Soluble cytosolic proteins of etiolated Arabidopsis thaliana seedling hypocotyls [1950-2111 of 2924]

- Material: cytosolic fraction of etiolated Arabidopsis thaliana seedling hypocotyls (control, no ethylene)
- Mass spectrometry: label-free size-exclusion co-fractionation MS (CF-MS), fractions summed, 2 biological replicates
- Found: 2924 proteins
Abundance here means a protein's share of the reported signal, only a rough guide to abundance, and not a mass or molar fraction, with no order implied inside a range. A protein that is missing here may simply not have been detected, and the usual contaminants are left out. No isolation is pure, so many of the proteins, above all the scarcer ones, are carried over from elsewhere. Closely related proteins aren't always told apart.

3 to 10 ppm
{"Gene": "AAO3", "Accession": "Q7G9P4", "Description": "Abscisic-aldehyde oxidase", "Usual location": "cytoplasm"}
{"Gene": "ABCI19", "Accession": "Q3EDJ0", "Description": "ABC transporter I family member 19", "Usual location": "cytoplasm"}
{"Gene": "ACX1.2", "Accession": "Q9ZQP2", "Description": "Putative peroxisomal acyl-coenzyme A oxidase 1.2", "Usual location": "peroxisome"}
{"Gene": "ADF1", "Accession": "Q39250", "Description": "Actin-depolymerizing factor 1", "Usual location": "cytoplasm and cytoskeleton"}
{"Gene": "ADF5", "Accession": "Q9ZNT3", "Description": "Actin-depolymerizing factor 5", "Usual location": "cytoplasm and cytoskeleton"}
{"Gene": "AGD5", "Accession": "Q9FL69", "Description": "ADP-ribosylation factor GTPase-activating protein AGD5", "Usual location": "Golgi and endosome"}
{"Gene": "AGD7", "Accession": "O80925", "Description": "ADP-ribosylation factor GTPase-activating protein AGD7", "Usual location": "Golgi"}
{"Gene": "ASB2/ASB1", "Accession": "Q9FJM5", "Description": "Anthranilate synthase beta subunit 2, chloroplastic", "Usual location": "plastid and chloroplast"}
{"Gene": "ASN2", "Accession": "Q9LV77", "Description": "Asparagine synthetase [glutamine-hydrolyzing] 2", "Usual location": ""}
{"Gene": "At1g12010", "Accession": "O65378", "Description": "1-aminocyclopropane-1-carboxylate oxidase 3", "Usual location": ""}
{"Gene": "At1g14060", "Accession": "AT1G14060", "Description": "(thale cress) hypothetical protein", "Usual location": ""}
{"Gene": "At1g16730", "Accession": "AT1G16730", "Description": "Uncharacterized protein At1g16730", "Usual location": ""}
{"Gene": "At1g16930", "Accession": "Q9FZ52", "Description": "F-box/FBD/LRR-repeat protein At1g16930", "Usual location": ""}
{"Gene": "AT1G17100.1", "Accession": "AT1G17100.1", "Description": "", "Usual location": ""}
{"Gene": "At1g20540", "Accession": "AT1G20540", "Description": "Transducin/WD40 repeat-like superfamily protein", "Usual location": ""}
{"Gene": "At1g22430", "Accession": "Q9SK86", "Description": "Alcohol dehydrogenase-like 1", "Usual location": "cytoplasm"}
{"Gene": "At1g22440", "Accession": "Q9SK87", "Description": "Alcohol dehydrogenase-like 2", "Usual location": "cytoplasm"}
{"Gene": "AT1G25211.1", "Accession": "AT1G25211.1", "Description": "", "Usual location": ""}
{"Gene": "At1g29090", "Accession": "AT1G29090", "Description": "Uncharacterized protein", "Usual location": ""}
{"Gene": "At1g29980", "Accession": "AT1G29980", "Description": "Uncharacterized protein T1P2.9", "Usual location": ""}
{"Gene": "At1g30630", "Accession": "Q9SA78", "Description": "Coatomer subunit epsilon-1", "Usual location": "cytoplasm and Golgi"}
{"Gene": "At1g43900", "Accession": "Q8VZN9", "Description": "Probable protein phosphatase 2C 11", "Usual location": "membrane"}
{"Gene": "At1g47840", "Accession": "Q9FZG4", "Description": "Hexokinase-like 1 protein", "Usual location": ""}
{"Gene": "At1g51730", "Accession": "AT1G51730", "Description": "Ubiquitin-conjugating enzyme family protein", "Usual location": ""}
{"Gene": "At1g53070", "Accession": "Q9LNN2", "Description": "Lectin-like protein At1g53070", "Usual location": "secreted and extracellular space"}
{"Gene": "At1g77540", "Accession": "Q9CAQ2", "Description": "Acetyltransferase At1g77540", "Usual location": "peroxisome"}
{"Gene": "At1g77710", "Accession": "Q9CA23", "Description": "Ubiquitin-fold modifier 1", "Usual location": ""}
{"Gene": "At2g02050", "Accession": "Q9SKC9", "Description": "NADH dehydrogenase [ubiquinone] 1 beta subcomplex subunit 7", "Usual location": "mitochondrion"}
{"Gene": "At2g04650", "Accession": "AT2G04650", "Description": "Uncharacterized protein", "Usual location": ""}
{"Gene": "At2g05830", "Accession": "Q9ZUG4", "Description": "Methylthioribose-1-phosphate isomerase", "Usual location": "cytoplasm and nucleus"}
{"Gene": "At2g07360", "Accession": "AT2G07360", "Description": "Uncharacterized protein At2g07360", "Usual location": ""}
{"Gene": "At2g21390", "Accession": "Q9SJT9", "Description": "Coatomer subunit alpha-2", "Usual location": "cytoplasm and Golgi"}
{"Gene": "At2g33255", "Accession": "Q8RYE9", "Description": "Haloacid dehalogenase-like hydrolase domain-containing protein At2g33255", "Usual location": ""}
{"Gene": "At2g33410", "Accession": "AT2G33410", "Description": "RRM domain-containing protein", "Usual location": ""}
{"Gene": "At3g05625", "Accession": "AT3G05625", "Description": "At3g05625", "Usual location": ""}
{"Gene": "At3g08740", "Accession": "AT3G08740", "Description": "Elongation factor P (EF-P) family protein", "Usual location": ""}
{"Gene": "At3g15290", "Accession": "AT3G15290", "Description": "(thale cress) hypothetical protein", "Usual location": ""}
{"Gene": "At3g17770", "Accession": "AT3G17770", "Description": "At3g17770", "Usual location": ""}
{"Gene": "At3g18940", "Accession": "AT3G18940", "Description": "Uncharacterized protein At3g18940", "Usual location": ""}
{"Gene": "AT3G24420.1", "Accession": "AT3G24420.1", "Description": "", "Usual location": ""}
{"Gene": "At3g25400", "Accession": "AT3G25400", "Description": "dCTP pyrophosphatase 1", "Usual location": ""}
{"Gene": "At3g26380", "Accession": "AT3G26380", "Description": "Alpha-galactosidase", "Usual location": ""}
{"Gene": "At3g26460", "Accession": "AT3G26460", "Description": "Major latex protein-like", "Usual location": ""}
{"Gene": "At3g49140", "Accession": "Q0WMN5", "Description": "Uncharacterized protein At3g49140", "Usual location": ""}
{"Gene": "At4g10300", "Accession": "AT4G10300", "Description": "(S)-ureidoglycine aminohydrolase cupin domain-containing protein", "Usual location": ""}
{"Gene": "At4g18440", "Accession": "AT4G18440", "Description": "Adenylosuccinate lyase", "Usual location": ""}
{"Gene": "At4g36010", "Accession": "AT4G36010", "Description": "Pathogenesis-related thaumatin superfamily protein", "Usual location": ""}
{"Gene": "AT4G38350.1", "Accession": "AT4G38350.1", "Description": "", "Usual location": ""}
{"Gene": "At4g39680", "Accession": "AT4G39680", "Description": "SAP domain-containing protein", "Usual location": ""}
{"Gene": "At5g02890", "Accession": "AT5G02890", "Description": "HXXXD-type acyl-transferase family protein", "Usual location": ""}
{"Gene": "At5g03370", "Accession": "AT5G03370", "Description": "acylphosphatase", "Usual location": ""}
{"Gene": "At5g04720", "Accession": "Q9LZ25", "Description": "Probable disease resistance protein At5g04720", "Usual location": ""}
{"Gene": "At5g10830", "Accession": "AT5G10830", "Description": "(thale cress) hypothetical protein", "Usual location": ""}
{"Gene": "At5g12110", "Accession": "Q84WM9", "Description": "Elongation factor 1-beta 1", "Usual location": "cell membrane"}
{"Gene": "At5g19050", "Accession": "AT5G19050", "Description": "Uncharacterized protein", "Usual location": ""}
{"Gene": "At5g24760", "Accession": "Q8LEB2", "Description": "Alcohol dehydrogenase-like 6", "Usual location": "cytoplasm"}
{"Gene": "At5g44310", "Accession": "AT5G44310", "Description": "Late embryogenesis abundant protein (LEA) family protein", "Usual location": ""}
{"Gene": "At5g45020", "Accession": "AT5G45020", "Description": "AT5g45020/K21C13_21", "Usual location": ""}
{"Gene": "At5g48960", "Accession": "AT5G48960", "Description": "HAD-superfamily hydrolase, subfamily IG, 5'-nucleotidase", "Usual location": ""}
{"Gene": "At5g64400", "Accession": "AT5G64400", "Description": "(thale cress) hypothetical protein", "Usual location": ""}
{"Gene": "At5g66720", "Accession": "Q9LVQ8", "Description": "Probable protein phosphatase 2C 80", "Usual location": ""}
{"Gene": "At5g67290", "Accession": "AT5G67290", "Description": "Uncharacterized protein At5g67290", "Usual location": ""}
{"Gene": "ATPD", "Accession": "Q9SSS9", "Description": "ATP synthase subunit delta, chloroplastic", "Usual location": "plastid and chloroplast"}
{"Gene": "AXL1", "Accession": "Q9ZV69", "Description": "NEDD8-activating enzyme E1 regulatory subunit AXL", "Usual location": "nucleus"}
{"Gene": "BBR", "Accession": "Q9LT17", "Description": "E3 ubiquitin ligase BIG BROTHER-related", "Usual location": ""}
{"Gene": "BGAL2", "Accession": "Q9LFA6", "Description": "Beta-galactosidase 2", "Usual location": "secreted and extracellular space"}
{"Gene": "CDC48E", "Accession": "Q9LZF6", "Description": "Cell division control protein 48 homolog E", "Usual location": "nucleus and cytoplasm"}
{"Gene": "CID6", "Accession": "Q6NQH9", "Description": "Polyadenylate-binding protein-interacting protein 6", "Usual location": ""}
{"Gene": "CML20", "Accession": "O82659", "Description": "Probable calcium-binding protein CML20", "Usual location": ""}
{"Gene": "CuAOgamma1", "Accession": "Q8H1H9", "Description": "Amine oxidase [copper-containing] gamma 1", "Usual location": "secreted and extracellular space"}
{"Gene": "DCR", "Accession": "Q9FF86", "Description": "BAHD acyltransferase DCR", "Usual location": "cytoplasm and cytosol"}
{"Gene": "DDB1B", "Accession": "O49552", "Description": "DNA damage-binding protein 1b", "Usual location": "nucleus"}
{"Gene": "DIN4/BCDH BETA1", "Accession": "Q9LDY2", "Description": "2-oxoisovalerate dehydrogenase subunit beta 2, mitochondrial", "Usual location": "mitochondrion"}
{"Gene": "DIR16/DIR18", "Accession": "Q7Y225", "Description": "Dirigent protein 16", "Usual location": "secreted and extracellular space"}
{"Gene": "DRT101", "Accession": "P57750", "Description": "Phosphoacetylglucosamine mutase", "Usual location": ""}
{"Gene": "EM1", "Accession": "Q07187", "Description": "Em-like protein GEA1", "Usual location": ""}
{"Gene": "EMB2768", "Accession": "Q9M876", "Description": "Tyrosine--tRNA ligase, chloroplastic/mitochondrial", "Usual location": "plastid and chloroplast"}
{"Gene": "ENODL13", "Accession": "Q8LC95", "Description": "Early nodulin-like protein 13", "Usual location": "cell membrane"}
{"Gene": "ENODL3", "Accession": "F4JL85", "Description": "Early nodulin-like protein 3", "Usual location": "cell membrane"}
{"Gene": "EPSIN1", "Accession": "Q8VY07", "Description": "Clathrin interactor EPSIN 1", "Usual location": "Golgi and prevacuolar compartment"}
{"Gene": "FKBP12", "Accession": "Q8LGG0", "Description": "Peptidyl-prolyl cis-trans isomerase FKBP12", "Usual location": "cytoplasm"}
{"Gene": "FOLB2", "Accession": "Q9FM54", "Description": "Dihydroneopterin aldolase 2", "Usual location": ""}
{"Gene": "FSD2", "Accession": "Q9LU64", "Description": "Superoxide dismutase [Fe] 2, chloroplastic", "Usual location": "plastid and chloroplast"}
{"Gene": "G6PD2/G6PD3", "Accession": "Q9FY99", "Description": "Glucose-6-phosphate 1-dehydrogenase 2, chloroplastic", "Usual location": "plastid and chloroplast"}
{"Gene": "GAT1", "Accession": "Q9SEU7", "Description": "Thioredoxin M3, chloroplastic", "Usual location": "plastid and chloroplast"}
{"Gene": "GATA", "Accession": "Q9LI77", "Description": "Glutamyl-tRNA(Gln) amidotransferase subunit A, chloroplastic/mitochondrial", "Usual location": "mitochondrion and plastid"}
{"Gene": "GDPD5", "Accession": "Q9C907", "Description": "Glycerophosphodiester phosphodiesterase GDPD5", "Usual location": "secreted and cell wall"}
{"Gene": "GLCNAC1PUT2", "Accession": "O64765", "Description": "UDP-N-acetylglucosamine diphosphorylase 2", "Usual location": "cytoplasm"}
{"Gene": "GLO5", "Accession": "O49506", "Description": "Glycolate oxidase 3", "Usual location": "peroxisome"}
{"Gene": "HAG2", "Accession": "Q9FJT8", "Description": "Histone acetyltransferase type B catalytic subunit", "Usual location": "nucleus and cytoplasm"}
{"Gene": "HISN3", "Accession": "O82782", "Description": "1-(5-phosphoribosyl)-5-[(5-phosphoribosylamino)methylideneamino] imidazole-4-carboxamide isomerase HISN3, chloroplastic", "Usual location": "plastid and chloroplast"}
{"Gene": "HSP90-1", "Accession": "P27323", "Description": "Heat shock protein 90-1", "Usual location": "cytoplasm"}
{"Gene": "HSP90-6", "Accession": "F4JFN3", "Description": "Heat shock protein 90-6, mitochondrial", "Usual location": "mitochondrion"}
{"Gene": "INVA", "Accession": "Q9FXA8", "Description": "Alkaline/neutral invertase A, mitochondrial", "Usual location": "mitochondrion"}
{"Gene": "KTI5", "Accession": "Q9LMU2", "Description": "Kunitz trypsin inhibitor 5", "Usual location": "endoplasmic reticulum"}
{"Gene": "LSM6B", "Accession": "O22823", "Description": "Sm-like protein LSM36B", "Usual location": "cytoplasm and nucleus"}
{"Gene": "LTA3", "Accession": "Q0WQF7", "Description": "Dihydrolipoyllysine-residue acetyltransferase component 1 of pyruvate dehydrogenase complex, mitochondrial", "Usual location": "mitochondrion"}
{"Gene": "MAP65-1", "Accession": "Q9FLP0", "Description": "65-kDa microtubule-associated protein 1", "Usual location": "nucleus and cytoplasm"}
{"Gene": "MES1", "Accession": "Q8S8S9", "Description": "Methylesterase 1", "Usual location": ""}
{"Gene": "MORF5", "Accession": "Q9C7Y2", "Description": "Multiple organellar RNA editing factor 5, chloroplastic/mitochondrial", "Usual location": "mitochondrion and plastid"}
{"Gene": "MSBP1", "Accession": "Q9XFM6", "Description": "Membrane steroid-binding protein 1", "Usual location": "cell membrane and endosome membrane"}
{"Gene": "MSI3", "Accession": "O22469", "Description": "WD-40 repeat-containing protein MSI3", "Usual location": "nucleus"}
{"Gene": "MSRB9", "Accession": "Q84JT6", "Description": "Peptide methionine sulfoxide reductase B9", "Usual location": "cytoplasm and cytosol"}
{"Gene": "MT4B", "Accession": "Q42377", "Description": "Metallothionein-like protein 4B", "Usual location": "cytoplasm and nucleus"}
{"Gene": "NDPK2", "Accession": "O64903", "Description": "Nucleoside diphosphate kinase II, chloroplastic", "Usual location": "plastid and chloroplast"}
{"Gene": "NIFU1", "Accession": "Q93W77", "Description": "NifU-like protein 1, chloroplastic", "Usual location": "plastid and chloroplast"}
{"Gene": "NIFU5", "Accession": "Q9C8J2", "Description": "NifU-like protein 5, mitochondrial", "Usual location": "mitochondrion"}
{"Gene": "NRPB2", "Accession": "P38420", "Description": "DNA-directed RNA polymerase II subunit 2", "Usual location": "nucleus"}
{"Gene": "PA200", "Accession": "F4JC97", "Description": "Proteasome activator subunit 4", "Usual location": ""}
{"Gene": "PAHX", "Accession": "Q9ZVF6", "Description": "Phytanoyl-CoA dioxygenase", "Usual location": ""}
{"Gene": "PAP15", "Accession": "Q9SFU3", "Description": "Purple acid phosphatase 15", "Usual location": "secreted"}
{"Gene": "PARP3", "Accession": "Q9FK91", "Description": "Protein ADP-ribosyltransferase PARP3", "Usual location": "nucleus"}
{"Gene": "PER9", "Accession": "Q96512", "Description": "Peroxidase 9", "Usual location": "secreted"}
{"Gene": "PFD3", "Accession": "P57741", "Description": "Prefoldin subunit 3", "Usual location": "cytoplasm and nucleus"}
{"Gene": "PFK1", "Accession": "Q9M0F9", "Description": "ATP-dependent 6-phosphofructokinase 1", "Usual location": "cytoplasm"}
{"Gene": "PME3", "Accession": "O49006", "Description": "Pectinesterase/pectinesterase inhibitor 3", "Usual location": "secreted and extracellular space"}
{"Gene": "PPC3-1.2", "Accession": "Q9SIU8", "Description": "Probable protein phosphatase 2C 20", "Usual location": ""}
{"Gene": "PSB28", "Accession": "Q8W0Y8", "Description": "Photosystem II reaction center PSB28 protein, chloroplastic", "Usual location": "plastid and chloroplast"}
{"Gene": "PUMY", "Accession": "Q84K35", "Description": "Pseudouridine-5'-phosphate glycosidase", "Usual location": "peroxisome"}
{"Gene": "PYRE-F", "Accession": "Q42586", "Description": "Uridine 5'-monophosphate synthase", "Usual location": ""}
{"Gene": "RABA1E/RABA2B/RABA2D/…", "Accession": "O49513", "Description": "Ras-related protein RABA1e", "Usual location": "cell membrane"}
{"Gene": "RAF1.2", "Accession": "Q9SR19", "Description": "Rubisco accumulation factor 1.2, chloroplastic", "Usual location": "plastid and chloroplast"}
{"Gene": "RBG4", "Accession": "Q9LIS2", "Description": "Glycine-rich RNA-binding protein 4, mitochondrial", "Usual location": "mitochondrion and secreted"}
{"Gene": "RBSK", "Accession": "A1A6H3", "Description": "Ribokinase", "Usual location": "plastid and chloroplast"}
{"Gene": "RCA", "Accession": "P10896", "Description": "Ribulose bisphosphate carboxylase/oxygenase activase, chloroplastic", "Usual location": "plastid and chloroplast"}
{"Gene": "RD21C", "Accession": "Q9LT78", "Description": "Probable cysteine protease RD21C", "Usual location": ""}
{"Gene": "RPL10AB", "Accession": "P59230", "Description": "Large ribosomal subunit protein uL1y", "Usual location": ""}
{"Gene": "RPL13AC", "Accession": "Q9SVR0", "Description": "Large ribosomal subunit protein uL13x", "Usual location": ""}
{"Gene": "rpl14", "Accession": "P56792", "Description": "Large ribosomal subunit protein uL14c", "Usual location": "plastid and chloroplast"}
{"Gene": "rpl2-A", "Accession": "P56791", "Description": "Large ribosomal subunit protein uL2cz/uL2cy", "Usual location": "plastid and chloroplast"}
{"Gene": "RPL27", "Accession": "Q9FLN4", "Description": "Large ribosomal subunit protein bL27c", "Usual location": "plastid and chloroplast"}
{"Gene": "RPL6A", "Accession": "Q9FZ76", "Description": "Large ribosomal subunit protein eL6z", "Usual location": ""}
{"Gene": "RPN5A", "Accession": "Q9FIB6", "Description": "26S proteasome non-ATPase regulatory subunit 12 homolog A", "Usual location": "cytoplasm and nucleus"}
{"Gene": "RPS1", "Accession": "Q93VC7", "Description": "Small ribosomal subunit protein bS1c", "Usual location": "plastid and chloroplast"}
{"Gene": "RPS13A", "Accession": "P59223", "Description": "Small ribosomal subunit protein uS15z", "Usual location": ""}
{"Gene": "RPS14A", "Accession": "Q9SIH0", "Description": "Small ribosomal subunit protein uS11z", "Usual location": "cytoplasm"}
{"Gene": "RPS16-1", "Accession": "O65686", "Description": "Small ribosomal subunit protein bS16cy", "Usual location": "plastid and chloroplast"}
{"Gene": "RPS20", "Accession": "Q9ASV6", "Description": "Small ribosomal subunit protein bS20c", "Usual location": "plastid and chloroplast"}
{"Gene": "RPS20B", "Accession": "Q9STY6", "Description": "Small ribosomal subunit protein uS10y", "Usual location": ""}
{"Gene": "RPS21C", "Accession": "Q3E902", "Description": "Small ribosomal subunit protein eS21y", "Usual location": ""}
{"Gene": "RPS27D", "Accession": "Q8L953", "Description": "Small ribosomal subunit protein eS27w", "Usual location": ""}
{"Gene": "rps7-A", "Accession": "P61841", "Description": "Small ribosomal subunit protein uS7cz/uS7cy", "Usual location": "plastid and chloroplast"}
{"Gene": "RPS7B", "Accession": "Q9M885", "Description": "Small ribosomal subunit protein eS7y", "Usual location": ""}
{"Gene": "rps8", "Accession": "P56801", "Description": "Small ribosomal subunit protein uS8c", "Usual location": "plastid and chloroplast"}
{"Gene": "RPS9", "Accession": "Q9XJ27", "Description": "Small ribosomal subunit protein uS9c", "Usual location": "plastid and chloroplast"}
{"Gene": "RPT6A", "Accession": "Q9C5U3", "Description": "26S proteasome regulatory subunit 8 homolog A", "Usual location": "cytoplasm and nucleus"}
{"Gene": "RTNLB1", "Accession": "Q9SUR3", "Description": "Reticulon-like protein B1", "Usual location": "endoplasmic reticulum and cell membrane"}
{"Gene": "SBE2.1", "Accession": "O23647", "Description": "1,4-alpha-glucan-branching enzyme 2-1, chloroplastic/amyloplastic", "Usual location": "plastid and chloroplast"}
{"Gene": "SCPL49", "Accession": "P32826", "Description": "Serine carboxypeptidase-like 49", "Usual location": "secreted"}
{"Gene": "SCPL51", "Accession": "Q67Y83", "Description": "Serine carboxypeptidase-like 51", "Usual location": "secreted"}
{"Gene": "SDHAF2", "Accession": "Q9FI44", "Description": "Succinate dehydrogenase assembly factor 2, mitochondrial", "Usual location": "mitochondrion"}
{"Gene": "SDR3c", "Accession": "O80714", "Description": "Short-chain dehydrogenase reductase 3c", "Usual location": ""}
{"Gene": "SEC13A", "Accession": "Q9SRI1", "Description": "Protein transport protein SEC13 homolog A", "Usual location": "Golgi and endoplasmic reticulum"}
{"Gene": "SHM6", "Accession": "Q9LM59", "Description": "Serine hydroxymethyltransferase 6", "Usual location": "cytoplasm"}
{"Gene": "SUS1", "Accession": "P49040", "Description": "Sucrose synthase 1", "Usual location": ""}
{"Gene": "TKPR2", "Accession": "Q9CA28", "Description": "Tetraketide alpha-pyrone reductase 2", "Usual location": "cytoplasm"}
{"Gene": "TOL2", "Accession": "Q9LNC6", "Description": "TOM1-like protein 2", "Usual location": "cytoplasm and membrane"}
{"Gene": "TOPP1", "Accession": "P30366", "Description": "Serine/threonine-protein phosphatase PP1 isozyme 1", "Usual location": "nucleus and cytoplasm"}
{"Gene": "TTG1", "Accession": "Q9XGN1", "Description": "Protein TRANSPARENT TESTA GLABRA 1", "Usual location": "cytoplasm"}
{"Gene": "UBC2", "Accession": "P42745", "Description": "Ubiquitin-conjugating enzyme E2 2", "Usual location": ""}
{"Gene": "UBP13", "Accession": "Q84WU2", "Description": "Ubiquitin C-terminal hydrolase 13", "Usual location": ""}
{"Gene": "VTI11", "Accession": "Q9SEL6", "Description": "Vesicle transport v-SNARE 11", "Usual location": "Golgi and prevacuolar compartment membrane"}